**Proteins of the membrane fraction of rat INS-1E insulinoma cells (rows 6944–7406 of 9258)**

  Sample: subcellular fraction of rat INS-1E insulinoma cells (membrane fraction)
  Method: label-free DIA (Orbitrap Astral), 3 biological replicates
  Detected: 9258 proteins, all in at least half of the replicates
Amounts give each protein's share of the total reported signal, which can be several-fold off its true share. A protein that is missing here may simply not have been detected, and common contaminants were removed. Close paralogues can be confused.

gene	description	abundance (ppm)	detected_in
Eya3	Eyes absent homolog	3	3/3
Cacna2d3	Voltage-dependent calcium channel subunit alpha-2/delta-3	3	3/3
Ciapin1	Anamorsin	3	3/3
Gspt2	G1 to S phase transition 2	3	3/3
Txndc16	Thioredoxin domain containing 16	3	3/3
Aarsd1	Alanyl-tRNA editing protein Aarsd1	3	3/3
Arhgef18	Rho/Rac guanine nucleotide exchange factor 18	3	3/3
Limch1	LIM and calponin homology domains 1	3	3/3
Psmb9	Proteasome subunit beta	3	3/3
Dnase1l1	Deoxyribonuclease-1-like 1	3	3/3
Cyb561a3	Lysosomal membrane ascorbate-dependent ferrireductase CYB561A3	3	2/3
Tbcc	Tubulin folding cofactor C	3	3/3
Sybu	Syntabulin	3	3/3
Pde6d	Retinal rod rhodopsin-sensitive cGMP 3',5'-cyclic phosphodiesterase subunit delta	3	3/3
Nrbp2	Nuclear receptor-binding protein 2	3	2/3
Plxnc1	Plexin C1	3	3/3
Rpgrip1l	Rpgrip1-like	3	3/3
Anapc11	Anaphase-promoting complex subunit 11	3	3/3
Sdc2	Syndecan-2	3	3/3
Sik3	Serine/threonine-protein kinase SIK3	3	3/3
Trmt10b	tRNA methyltransferase 10 homolog B	3	2/3
Slc25a28	Solute carrier family 25 member 28	3	3/3
Cop1	COP1, E3 ubiquitin ligase	3	3/3
Ppp3cc	Serine/threonine-protein phosphatase	3	2/3
Ksr2	Kinase suppressor of ras 2	3	3/3
Cstpp1	Centriolar satellite-associated tubulin polyglutamylase complex regulator 1	3	3/3
Bicd2	BICD cargo adaptor 2	3	3/3
Tmem200a	Transmembrane protein 200A	2.9	3/3
Acvr1	Activin receptor type-1	2.9	3/3
Tnr	Tenascin-R	2.9	3/3
Parva	Alpha-parvin	2.9	3/3
Tedc1	Tubulin epsilon and delta complex 1	2.9	3/3
Zfp142	Zinc finger protein 142	2.9	2/3
Phyhipl	Phytanoyl-CoA hydroxylase-interacting protein-like	2.9	3/3
Tp53inp2	Tumor protein p53 inducible nuclear protein 2	2.9	3/3
Odf2	Outer dense fiber protein 2	2.9	3/3
Msn	Moesin	2.9	3/3
Rab8b	Ras-related protein Rab-8B	2.9	3/3
Dapk1	Death-associated protein kinase 1	2.9	3/3
Stard10	START domain-containing protein 10	2.9	3/3
Kif1b	Kinesin-like protein KIF1B	2.9	3/3
Prkaa2	5'-AMP-activated protein kinase catalytic subunit alpha-2	2.9	3/3
Ppp2r2c	Serine/threonine-protein phosphatase 2A 55 kDa regulatory subunit B gamma isoform	2.9	3/3
Zfp821	Zinc finger protein 821	2.9	3/3
Cpne1	Copine-1	2.9	3/3
Usp28	Ubiquitin carboxyl-terminal hydrolase 28	2.9	3/3
Pbdc1	Polysaccharide biosynthesis domain containing 1	2.9	3/3
Pde8a	Phosphodiesterase	2.9	3/3
Caskin1	Caskin-1	2.9	3/3
Rig1	RNA helicase	2.9	3/3
Cox11	Cytochrome c oxidase copper chaperone COX11	2.9	3/3
Kif7	Kinesin family member 7	2.9	3/3
Ddx54	RNA helicase	2.9	3/3
Ears2	Nondiscriminating glutamyl-tRNA synthetase EARS2, mitochondrial	2.9	3/3
Nqo1	NAD(P)H dehydrogenase [quinone] 1	2.9	3/3
Dnaaf5	Dynein, axonemal, assembly factor 5	2.9	3/3
Phf13	PHD finger protein 13	2.9	3/3
Elovl2	Elongation of very long chain fatty acids protein 2	2.9	3/3
Tub	Tubby protein homolog	2.9	2/3
Tbcd	Tubulin-specific chaperone D	2.9	3/3
Uprt	Uracil phosphoribosyltransferase homolog	2.9	3/3
Pnp	Purine nucleoside phosphorylase	2.9	3/3
Dmtn	Dematin actin binding protein	2.9	3/3
Cyb5d2	Neuferricin	2.9	3/3
Btd	Biotinidase	2.8	3/3
Wdr5b	WD repeat-containing protein 5B	2.8	3/3
Cep162	Centrosomal protein of 162 kDa	2.8	3/3
Nudcd3	NudC domain containing 3	2.8	3/3
Cdc42ep4	CDC42 effector protein 4	2.8	3/3
Pkn3	protein kinase C	2.8	3/3
C1h15orf40	Similar to human chromosome 15 open reading frame 40, pseudogene 2	2.8	3/3
Xpo6	Exportin 6	2.8	3/3
Zbed4	Zinc finger, BED-type containing 4	2.8	3/3
Tlnrd1	Talin rod domain-containing protein 1	2.8	3/3
Prmt9	Protein arginine methyltransferase 9	2.8	3/3
Tesc	Calcineurin B homologous protein 3	2.8	3/3
Recql5	ATP-dependent DNA helicase Q5	2.8	3/3
B4galnt1	Beta-1,4 N-acetylgalactosaminyltransferase 1	2.8	3/3
Arhgap22	Rho GTPase activating protein 22	2.8	3/3
Med10	Mediator of RNA polymerase II transcription subunit 10	2.8	3/3
AABR07028615.1	FERM domain containing 4A	2.8	3/3
Ferry3	FERRY endosomal RAB5 effector complex subunit 3	2.8	3/3
Dcaf15	DDB1 and CUL4 associated factor 15	2.8	3/3
C3h9orf78	Similar to human chromosome 9 open reading frame 78	2.8	3/3
Pawr	Pro-apoptotic WT1 regulator	2.8	3/3
Ank1	Ankyrin 1	2.8	3/3
Senp5	SUMO specific peptidase 5	2.8	3/3
Prdm15	PR/SET domain 15	2.8	3/3
Fbxl4	F-box/LRR-repeat protein 4	2.8	3/3
Rab43	Ras-related protein Rab-43	2.8	3/3
Xk	XK-related protein	2.8	3/3
Wdr27	PHD finger protein 10	2.8	3/3
Zdhhc7	Palmitoyltransferase ZDHHC7	2.8	3/3
Epb41l5	Band 4.1-like protein 5	2.8	3/3
Glmn	Glomulin, FKBP associated protein	2.8	3/3
Pibf1	Progesterone immunomodulatory binding factor 1	2.8	3/3
Rab28	Ras-related protein Rab-28	2.8	3/3
Stk11ip	Serine/threonine-protein kinase 11-interacting protein	2.8	3/3
Map4k5	Mitogen-activated protein kinase kinase kinase kinase	2.8	3/3
Trim8	Tripartite motif-containing 8	2.8	2/3
Ulk1	Serine/threonine-protein kinase	2.8	3/3
Fam168a	Family with sequence similarity 168, member A	2.8	3/3
Erf	Ets2 repressor factor	2.8	3/3
Plekhm2	Pleckstrin homology domain-containing family M member 2	2.8	3/3
Csnk1e	non-specific serine/threonine protein kinase	2.8	3/3
Alkbh8	tRNA (carboxymethyluridine(34)-5-O)-methyltransferase	2.8	3/3
Ap5m1	AP-5 complex subunit mu-1	2.8	3/3
Ttll12	Tubulin tyrosine ligase like 12	2.8	3/3
Thop1	Thimet oligopeptidase	2.7	3/3
Afg2b	ATPase family gene 2 protein homolog B	2.7	3/3
Mettl26	Methyltransferase-like 26	2.7	3/3
Zfpl	Zinc finger protein like	2.7	3/3
Otulin	ubiquitinyl hydrolase 1	2.7	3/3
Kcna6	Potassium voltage-gated channel subfamily A member 6	2.7	3/3
Gmpr2	GMP reductase	2.7	3/3
Rhof	Ras homolog family member F, filopodia associated	2.7	3/3
Neurod2	Neurogenic differentiation factor	2.7	3/3
Tfeb	Transcription factor EB	2.7	3/3
Llgl1	Lethal(2) giant larvae protein homolog 1	2.7	3/3
Nudt7	Nudix hydrolase 7	2.7	3/3
Serinc2	Serine incorporator 2	2.7	3/3
Cfl2	Cofilin 2	2.7	3/3
Rnaseh1	Ribonuclease H1	2.7	3/3
Naa60	N-alpha-acetyltransferase 60	2.7	3/3
Med28	Mediator of RNA polymerase II transcription subunit 28	2.7	3/3
Klhl25	Kelch-like protein 25	2.7	3/3
Fktn	Ribitol-5-phosphate transferase	2.7	3/3
Akr1c12	Aldo-keto reductase family 1, member C12	2.7	3/3
Relch	RAB11-binding protein RELCH	2.7	3/3
Stk38	non-specific serine/threonine protein kinase	2.7	3/3
Lrrc49	Leucine-rich repeat-containing protein 49	2.7	3/3
Zfr2	Zinc finger RNA binding protein 2	2.7	3/3
Sos1	SOS Ras/Rac guanine nucleotide exchange factor 1	2.7	3/3
Usp42	Ubiquitin carboxyl-terminal hydrolase 42	2.7	3/3
Card9	Caspase recruitment domain-containing protein 9	2.7	3/3
Ugdh	UDP-glucose 6-dehydrogenase	2.7	3/3
Ift27	Intraflagellar transport 27	2.7	3/3
Slc5a3	Sodium/myo-inositol cotransporter	2.7	3/3
Uba6	Ubiquitin-like modifier-activating enzyme 6	2.7	3/3
Rnls	Renalase, FAD-dependent amine oxidase	2.7	3/3
Fastkd1	FAST kinase domains 1	2.7	3/3
Moap1	Modulator of apoptosis 1	2.7	3/3
Rrp15	RRP15-like protein	2.7	3/3
Ric8a	Chaperone Ric-8A	2.7	3/3
Efhc1	EF-hand domain containing 1	2.7	3/3
Appbp2	Amyloid protein-binding protein 2	2.7	3/3
Mxi1	MAX interactor 1, dimerization protein	2.7	3/3
Flywch1	FLYWCH-type zinc finger 1	2.7	3/3
Cgrrf1	Cell growth regulator with ring finger domain 1	2.7	3/3
Hmgxb3	HMG-box containing 3	2.7	3/3
Trafd1	TRAF-type zinc finger domain-containing protein 1	2.7	3/3
Nrip3	Nuclear receptor interacting protein 3	2.7	3/3
Zfp532	Zinc finger protein 532	2.7	3/3
Pdgfa	Platelet-derived growth factor subunit A	2.6	3/3
Arhgef16	LOC687105 protein	2.6	3/3
Crtc3	CREB regulated transcription coactivator 3	2.6	3/3
Lysmd1	LysM and putative peptidoglycan-binding domain-containing protein 1	2.6	3/3
Uhmk1	Serine/threonine-protein kinase Kist	2.6	2/3
Ppm1a	Protein phosphatase 1A	2.6	3/3
Oxr1	Oxidation resistance protein 1	2.6	2/3
Dsn1	DSN1 component of MIS12 kinetochore complex	2.6	3/3
Nckap5l	NCK-associated protein 5-like	2.6	3/3
Prmt3	Protein arginine N-methyltransferase 3	2.6	3/3
Megf9	Multiple epidermal growth factor-like domains protein 9	2.6	3/3
Phactr1	Phosphatase and actin regulator	2.6	3/3
Ell2	Elongation factor for RNA polymerase II 2	2.6	3/3
Slc12a8	Solute carrier family 12 member 8	2.6	3/3
Mtmr9	Myotubularin-related protein 9	2.6	3/3
Dusp23	Dual specificity protein phosphatase 23	2.6	3/3
Nutf2	Nuclear transport factor 2	2.6	3/3
Cpeb3	Cytoplasmic polyadenylation element binding protein 3	2.6	3/3
Abcc5	ATP-binding cassette sub-family C member 5	2.6	3/3
Dcaf17	DDB1 and CUL4 associated factor 17	2.6	2/3
Cep85	Centrosomal protein 85	2.6	3/3
Dpcd	Protein DPCD	2.6	3/3
Wdr62	WD repeat domain 62	2.6	3/3
Gpn3	GPN-loop GTPase 3	2.6	3/3
Mfsd9	Major facilitator superfamily domain containing 9	2.6	3/3
Anks1a	Ankyrin repeat and SAM domain-containing protein 1A	2.6	3/3
Arhgap23	Rho GTPase activating protein 23	2.6	3/3
Zfp707l1	Zinc finger protein 707-like 1	2.6	3/3
Prkd3	Serine/threonine-protein kinase	2.6	3/3
Dnajb5	DnaJ heat shock protein family (Hsp40) member B5	2.6	3/3
Snf8	Vacuolar-sorting protein SNF8	2.6	3/3
Usp35	ubiquitinyl hydrolase 1	2.6	3/3
Rps6kb1	Ribosomal protein S6 kinase beta-1	2.6	3/3
Diras2	DIRAS family GTPase 2	2.6	3/3
Cdc26	Anaphase-promoting complex subunit CDC26	2.6	3/3
Zfp354c	Zinc finger protein 354C	2.6	3/3
Nubpl	NUBP iron-sulfur cluster assembly factor like	2.6	3/3
Znhit1	Zinc finger, HIT-type containing 1	2.6	3/3
Necap2	Adaptin ear-binding coat-associated protein 2	2.6	3/3
Rlim	RING-type E3 ubiquitin transferase	2.6	3/3
Trim72	Tripartite motif-containing protein 72	2.6	3/3
Usp13	Ubiquitin carboxyl-terminal hydrolase	2.6	3/3
Tab1	TGF-beta activated kinase 1/MAP3K7 binding protein 1	2.6	3/3
Katnal1	Katanin p60 ATPase-containing subunit A-like 1	2.6	3/3
AABR07039336.2	Nucleosome assembly protein 1-like 2	2.6	3/3
Atp7b	P-type Cu(+) transporter	2.6	3/3
Nxn	Nucleoredoxin	2.6	3/3
Rps6kb2	non-specific serine/threonine protein kinase	2.6	3/3
Mat2b	Methionine adenosyltransferase 2 subunit beta	2.6	3/3
Mapk14	Mitogen-activated protein kinase 14	2.6	3/3
Znf513	Zinc finger protein 513	2.6	3/3
Phip	Pleckstrin homology domain interacting protein	2.6	3/3
Osbpl2	Oxysterol-binding protein	2.6	3/3
Map3k7	Mitogen-activated protein kinase kinase kinase 7	2.6	3/3
Zfp664	Zinc finger protein 664	2.6	3/3
Spag5	Sperm associated antigen 5	2.6	3/3
Grik5	Glutamate receptor ionotropic, kainate 5	2.6	3/3
Tmem229a	Transmembrane protein 229A	2.6	3/3
Nme6	Nucleoside diphosphate kinase 6	2.6	3/3
Prag1	Inactive tyrosine-protein kinase PRAG1	2.6	3/3
Brwd1	Bromodomain and WD repeat-containing protein 1	2.6	3/3
Abhd1	Protein ABHD1	2.6	3/3
Col6a6	Collagen type VI alpha 6 chain	2.5	3/3
Zfp334	Zinc finger protein 334	2.5	3/3
Rad51ap1	RAD51 associated protein 1	2.5	3/3
Btbd2	BTB domain containing 2	2.5	3/3
Macroh2a1	Core histone macro-H2A.1	2.5	3/3
Mfsd14a	Major facilitator superfamily (MFS) profile domain-containing protein	2.5	3/3
Chic1	Cysteine-rich hydrophobic domain 1	2.5	3/3
Mgat3	Beta-1,4-mannosyl-glycoprotein 4-beta-N-acetylglucosaminyltransferase	2.5	3/3
Ccne1	G1/S-specific cyclin-E1	2.5	3/3
Wdr24	GATOR2 complex protein WDR24	2.5	3/3
Cln6	CLN6, transmembrane ER protein	2.5	3/3
R3hdm2	R3H domain containing 2	2.5	3/3
Cblb	E3 ubiquitin-protein ligase CBL	2.5	3/3
Ifi47	Interferon gamma inducible protein 47	2.5	2/3
Znf689	Zinc finger protein 689	2.5	2/3
Leng1	Leukocyte receptor cluster member 1	2.5	3/3
Pkd1	Polycystin-1	2.5	3/3
Tbc1d17	TBC1 domain family, member 17	2.5	3/3
Pfdn1	Prefoldin subunit 1	2.5	3/3
Nalf1	NALCN channel auxiliary factor 1	2.5	3/3
Pex5	Peroxisomal targeting signal 1 receptor	2.5	3/3
Lyset	Lysosomal enzyme trafficking factor	2.5	3/3
Vps37c	VPS37C subunit of ESCRT-I	2.5	3/3
Lingo3	Leucine rich repeat and Ig domain containing 3	2.5	3/3
Sppl2b	Signal peptide peptidase-like 2B	2.5	3/3
Fgd1	FYVE, RhoGEF and PH domain-containing protein 1	2.5	2/3
Lrrcc1	Leucine-rich repeat and coiled-coil domain-containing protein 1	2.5	3/3
Pdcd7	Programmed cell death 7	2.5	3/3
Sh3gl2	Endophilin-A1	2.5	3/3
Ssc5d	Soluble scavenger receptor cysteine-rich domain-containing protein SSC5D	2.5	3/3
Lrig1	Leucine-rich repeats and immunoglobulin-like domains 1	2.5	3/3
Zfp717	Zinc finger protein 717	2.5	3/3
Txndc9	Thioredoxin domain-containing protein 9	2.5	3/3
Xpot	Exportin-T	2.5	3/3
Rgp1	RGP1 homolog, RAB6A GEF complex partner 1	2.5	3/3
Inip	SOSS complex subunit C	2.5	3/3
Gxylt2	UDP-D-xylose:beta-D-glucoside alpha-1,3-D-xylosyltransferase	2.5	3/3
Ppp3cb	Serine/threonine-protein phosphatase 2B catalytic subunit beta isoform	2.5	3/3
Dxo	Decapping and exoribonuclease protein	2.5	3/3
C19h1orf198	Similar to human chromosome 1 open reading frame 198	2.5	3/3
Stk39	STE20/SPS1-related proline-alanine-rich protein kinase	2.5	3/3
Btrc	Beta-transducin repeat containing E3 ubiquitin protein ligase	2.5	3/3
Aggf1	Angiogenic factor with G patch and FHA domains 1	2.5	3/3
Arrb1	Beta-arrestin-1	2.5	3/3
Phf24	PHD finger protein 24	2.5	3/3
Chek2	Serine/threonine-protein kinase Chk2	2.4	3/3
Ankrd29	Ankyrin repeat domain 29	2.4	3/3
Dcaf10	DDB1- and CUL4-associated factor 10	2.4	3/3
Jund	Transcription factor JunD	2.4	3/3
Brca1	Breast cancer type 1 susceptibility protein homolog	2.4	3/3
Traf4	TNF receptor-associated factor	2.4	3/3
Klf16	KLF transcription factor 16	2.4	3/3
Mapk7	Mitogen-activated protein kinase	2.4	3/3
Kdm7a	Lysine-specific demethylase 7A	2.4	3/3
Pank4	4'-phosphopantetheine phosphatase	2.4	3/3
Atg3	Ubiquitin-like-conjugating enzyme ATG3	2.4	3/3
Spdl1	Protein Spindly	2.4	3/3
Tmem53	Transmembrane protein 53	2.4	3/3
Hps1	HPS1, biogenesis of lysosomal organelles complex 3 subunit 1	2.4	3/3
Macir	Macrophage immunometabolism regulator	2.4	3/3
Fbxw4	F-box/WD repeat-containing protein 4	2.4	3/3
Efl1	Elongation factor-like GTPase 1	2.4	3/3
Zfand5	Zinc finger AN1-type containing 5	2.4	3/3
Cep120	Centrosomal protein of 120 kDa	2.4	3/3
Unc119	Protein unc-119 homolog A	2.4	2/3
Sirt1	NAD-dependent protein deacetylase sirtuin-1	2.4	3/3
B4galt2	Beta-1,4-galactosyltransferase	2.4	3/3
Klhl11	Kelch-like protein 11	2.4	3/3
Inpp1	Inositol polyphosphate 1-phosphatase	2.4	2/3
Qng1	Queuosine 5'-phosphate N-glycosylase/hydrolase	2.4	3/3
Dhdds	Alkyl transferase	2.4	3/3
ENSRNOG00000071147	Potassium channel tetramerization domain containing 21	2.4	3/3
Tnfrsf11b	Tumor necrosis factor receptor superfamily member 11B	2.4	3/3
Gphn	Gephyrin	2.4	3/3
Zfp605	Zinc finger protein 605	2.4	3/3
Lmo3	LIM domain only protein 3	2.4	3/3
Obi1	ORC ubiquitin ligase 1	2.4	3/3
Ube2d2	Ubiquitin-conjugating enzyme E2 D2	2.4	2/3
Taf11l1	Transcription initiation factor TFIID subunit 11	2.4	3/3
Kat2b	Histone acetyltransferase	2.4	3/3
Adprh	ADP-ribosylhydrolase ARH1	2.4	3/3
Zmym5	Zinc finger MYM-type containing 5	2.4	3/3
Nectin1	Nectin-1	2.4	3/3
Cenpt	Centromere protein T	2.4	2/3
LOC102551819	U3 small nucleolar RNA-associated protein 14 homolog B-like	2.4	3/3
Ppm1k	Protein phosphatase Mn(2+)-dependent 1K	2.4	3/3
Fgfr4	Fibroblast growth factor receptor 4	2.4	3/3
Nup42	Nucleoporin NUP42	2.4	3/3
Slc16a11	Monocarboxylate transporter 11	2.4	3/3
Gfus	GDP-L-fucose synthase	2.4	3/3
Inpp5b	Type II inositol 1,4,5-trisphosphate 5-phosphatase	2.4	3/3
Nle1	Notchless protein homolog 1	2.4	3/3
Tcf3	Transcription factor E2-alpha	2.4	3/3
Atxn7l2	Ataxin 7-like 2	2.4	3/3
Traf3ip2	Traf3 interacting protein 2	2.4	2/3
Agtpbp1	Cytosolic carboxypeptidase 1	2.4	3/3
Vat1l	Vesicle amine transport 1-like	2.4	3/3
Cpne2	Copine-2	2.4	3/3
Raph1	Ras association (RalGDS/AF-6) and pleckstrin homology domains 1	2.4	3/3
Zfp26	Zinc finger protein 26	2.4	3/3
Ropn1l	Ropporin-1-like protein	2.4	3/3
Ppm1b	Protein phosphatase 1B	2.3	3/3
Nebl	Lasp-2	2.3	3/3
Sfr1	Swi5-dependent recombination DNA repair protein 1 homolog	2.3	3/3
Mad2l1bp	MAD2L1 binding protein	2.3	3/3
Tuft1	Tuftelin 1	2.3	2/3
Efna5	EPH-related receptor tyrosine kinase ligand 7	2.3	3/3
Zranb3	Zinc finger RANBP2-type containing 3	2.3	3/3
Mettl13	eEF1A lysine and N-terminal methyltransferase	2.3	3/3
Cep250	Centrosomal protein 250	2.3	2/3
Vav2	Vav guanine nucleotide exchange factor 2	2.3	3/3
Uchl3	Ubiquitin carboxyl-terminal hydrolase isozyme L3	2.3	2/3
Trerf1	Transcriptional regulating factor 1	2.3	3/3
Snapc4	snRNA-activating protein complex subunit 4	2.3	3/3
Cd276	CD276 antigen	2.3	3/3
Pbx1	Pre-B-cell leukemia transcription factor 1	2.3	3/3
Ap5z1	Adaptor related protein complex 5 subunit zeta 1	2.3	3/3
Mrtfa	Myocardin related transcription factor A	2.3	3/3
Gpd1l2	Glycerol-3-phosphate dehydrogenase	2.3	3/3
Auts2	Activator of transcription and developmental regulator AUTS2	2.3	3/3
Ifrd1	Interferon-related developmental regulator 1	2.3	3/3
Mcl1	Induced myeloid leukemia cell differentiation protein Mcl-1 homolog	2.3	3/3
Rad51	DNA repair protein RAD51 homolog	2.3	3/3
Cntn3	Contactin-3	2.3	3/3
C1h11orf58	Small acidic protein	2.3	3/3
Trak1	Trafficking kinesin protein 1	2.3	3/3
ENSRNOG00000063117	LINE-1 retrotransposable element ORF1 protein	2.3	3/3
Aamp	Angio-associated, migratory cell protein	2.3	3/3
Trim41	Tripartite motif-containing 41	2.3	3/3
Magee1	Melanoma-associated antigen E1	2.3	3/3
Mmp11	Stromelysin-3	2.3	3/3
Ppp1r14b	Protein phosphatase 1 regulatory subunit 14	2.3	3/3
Mpped2	Metallophosphoesterase MPPED2	2.3	3/3
Pdxp	Chronophin	2.3	2/3
Snrnp48	Small nuclear ribonucleoprotein U11/U12 subunit 48	2.3	3/3
Foxo6	Forkhead box O6	2.3	3/3
Otud7b	ubiquitinyl hydrolase 1	2.3	3/3
Nup58	Nucleoporin p58/p45	2.3	3/3
Rab5if	RAB5 interacting factor	2.3	3/3
Naa40	N-alpha-acetyltransferase 40	2.3	3/3
Crk	Adapter molecule crk	2.3	3/3
C1qtnf6	Complement C1q tumor necrosis factor-related protein 6	2.3	3/3
Espl1	separase	2.3	3/3
Glo1	Lactoylglutathione lyase	2.3	3/3
Pkp4	Plakophilin 4	2.3	3/3
Slc32a1	Vesicular inhibitory amino acid transporter	2.3	3/3
Slc41a1	Solute carrier family 41 member	2.3	3/3
Ccne2	Cyclin E2	2.3	3/3
Strip2	Striatin interacting protein 2	2.3	3/3
Bcl2l14	Apoptosis facilitator Bcl-2-like protein 14	2.3	3/3
Plxna3	Plexin-A3	2.3	3/3
Bmp3	Bone morphogenetic protein 3	2.3	3/3
Tmem117	Transmembrane protein 117	2.3	3/3
Amot	Angiomotin	2.3	3/3
Lpin3	phosphatidate phosphatase	2.3	3/3
Sh2d3c	SH2 domain containing 3C	2.3	3/3
Ttc33	Tetratricopeptide repeat domain 33	2.3	3/3
Nae1	NEDD8-activating enzyme E1 regulatory subunit	2.3	3/3
Ncs1	Neuronal calcium sensor 1	2.3	3/3
Gemin2	Gem-associated protein 2	2.3	3/3
Rlig1	RNA ligase 1	2.3	3/3
Skil	SKI-like proto-oncogene	2.3	3/3
Gnat3	Guanine nucleotide-binding protein G(t) subunit alpha-3	2.3	3/3
Isoc2	Isochorismatase domain-containing protein 2	2.3	3/3
Zdhhc8	Palmitoyltransferase	2.3	3/3
Apba2	Amyloid-beta A4 precursor protein-binding family A member 2	2.3	3/3
Nek7	Serine/threonine-protein kinase Nek7	2.3	3/3
Ifitm2	Interferon induced transmembrane protein 3	2.3	3/3
Lmx1b	LIM homeobox transcription factor 1-beta	2.2	3/3
Alg13	UDP-N-acetylglucosamine transferase subunit ALG13	2.2	3/3
Fbxl16	F-box/LRR-repeat protein 16	2.2	3/3
Bex2	Protein BEX2	2.2	3/3
Enc1	Ectodermal-neural cortex 1	2.2	3/3
Zfp324	Zinc finger protein 324	2.2	3/3
Lingo1	Leucine rich repeat and Ig domain containing 1	2.2	3/3
Evl	Ena/VASP-like protein	2.2	3/3
Emilin1	Elastin microfibril interfacer 1	2.2	2/3
Nos1ap	Carboxyl-terminal PDZ ligand of neuronal nitric oxide synthase protein	2.2	3/3
Coa4	Cytochrome c oxidase assembly factor 4 homolog	2.2	3/3
Katna1	Katanin p60 ATPase-containing subunit A1	2.2	3/3
Casp3	Caspase-3	2.2	3/3
Arhgef6	Rho guanine nucleotide exchange factor 6	2.2	3/3
Stard13	StAR-related lipid transfer domain containing 13	2.2	3/3
Pctp	Phosphatidylcholine transfer protein	2.2	3/3
Rab33a	small monomeric GTPase	2.2	3/3
Esco2	Establishment of sister chromatid cohesion N-acetyltransferase 2	2.2	3/3
Arhgap19	Rho GTPase-activating protein 19	2.2	3/3
Psen2	Presenilin-2	2.2	3/3
Poll	DNA polymerase lambda	2.2	3/3
Fam171a2	Family with sequence similarity 171, member A2	2.2	3/3
Dennd4b	DENN domain containing 4B	2.2	3/3
Emc9	ER membrane protein complex subunit 9	2.2	3/3
Ift20	Intraflagellar transport 20	2.2	3/3
Atrnl1	Attractin-like protein 1	2.2	3/3
Wipf2	WAS/WASL interacting protein family, member 2	2.2	3/3
Senp6	Sentrin-specific protease 6	2.2	3/3
Itm2a	Integral membrane protein 2	2.2	3/3
Zfp319	Zinc finger protein 319	2.2	3/3
Arl13b	ADP-ribosylation factor like GTPase 13B	2.2	3/3
Urod	Uroporphyrinogen decarboxylase	2.2	3/3
Arhgap44	Rho GTPase-activating protein 44	2.2	3/3
Fbxl6	F-box/LRR-repeat protein 6	2.2	3/3
Apc2	APC regulator of WNT signaling pathway 2	2.2	3/3
Mitd1	MIT domain-containing protein 1	2.2	3/3
Rlf	RLF zinc finger	2.2	3/3
Cntrob	Centrobin, centriole duplication and spindle assembly protein	2.2	3/3
Nhsl1	NHS-like 1	2.2	3/3
Paxx	PAXX, non-homologous end joining factor	2.2	3/3
Ino80e	INO80 complex subunit E	2.2	3/3
Tchp	Trichoplein keratin filament-binding protein	2.2	3/3
Ttc39a	Tetratricopeptide repeat domain 39A	2.2	3/3
Katnip	Katanin interacting protein	2.2	3/3
Prr36	Proline rich 36	2.2	3/3
Usp8	Ubiquitin carboxyl-terminal hydrolase 8	2.2	3/3
Hcn1	Potassium/sodium hyperpolarization-activated cyclic nucleotide-gated channel 1	2.2	3/3
Abi2	Abl-interactor 2	2.2	3/3
Cep350	Centrosomal protein 350	2.2	3/3
Arhgef3	Rho guanine nucleotide exchange factor 3	2.2	3/3
Dpp8	dipeptidyl-peptidase IV	2.2	3/3
Srr	Serine racemase	2.2	2/3
Peak1	Inactive tyrosine-protein kinase PEAK1	2.2	3/3
Pygb	Alpha-1,4 glucan phosphorylase	2.2	3/3
Ppip5k1	Inositol hexakisphosphate and diphosphoinositol-pentakisphosphate kinase	2.2	3/3
Hs1bp3	HCLS1-binding protein 3	2.2	2/3
Cfap410	Cilia- and flagella-associated protein 410	2.2	3/3
Eaf1	ELL associated factor 1	2.1	3/3
Uck2	Uridine-cytidine kinase 2	2.1	3/3
Trpv1	Transient receptor potential cation channel subfamily V member 1	2.1	3/3
Atp4a	Potassium-transporting ATPase alpha chain 1	2.1	2/3
Mtus1	Growth factor inhibitor	2.1	3/3
Manea	Glycoprotein endo-alpha-1,2-mannosidase	2.1	3/3
Mef2a	Myocyte enhancer factor 2a	2.1	3/3
Ccdc91	Coiled-coil domain-containing protein 91	2.1	3/3
LOC134486765	TRPM8 channel associated factor 2C	2.1	3/3
Inpp4a	Inositol polyphosphate-4-phosphatase type I A	2.1	2/3
Gyg1	Glycogenin-1	2.1	3/3
Extl2	Exostosin-like 2	2.1	3/3
Tsc1	Hamartin	2.1	3/3
Lyrm9	LYR motif-containing protein 9	2.1	3/3
Pgm3	Phosphoacetylglucosamine mutase	2.1	3/3
Nt5e	5'-nucleotidase	2.1	3/3
Mmp24	Matrix metalloproteinase-24	2.1	3/3
Hoxc10	Homeobox protein Hox-C10	2.1	3/3
Zmynd11	Zinc finger, MYND-type containing 11	2.1	3/3
Acap2	Arf-GAP with coiled-coil, ANK repeat and PH domain-containing protein	2.1	2/3
Q6AY72	UPF0449 protein C19orf25 homolog	2.1	3/3
Arhgap18	Rho GTPase-activating protein 18	2.1	3/3
Galk2	N-acetylgalactosamine kinase	2.1	3/3